Title: gbcA (Glycine-betaine dioxygenase subunit) in Pseudomonas putida [Q88R19]

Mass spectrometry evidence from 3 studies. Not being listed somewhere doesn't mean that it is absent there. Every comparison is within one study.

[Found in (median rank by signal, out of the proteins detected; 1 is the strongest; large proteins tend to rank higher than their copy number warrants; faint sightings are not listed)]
cultured cells — no. 1500 of 2600 (3 studies, 340 to 1700)

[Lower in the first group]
0.5 uM PQQ vs DMSO, start-phase culture [Pseudomonas putida KT2440 cells]: 1.7× (n=4)
50 uM PQQ vs DMSO, start-phase culture [Pseudomonas putida KT2440 cells]: 1.8× (n=4)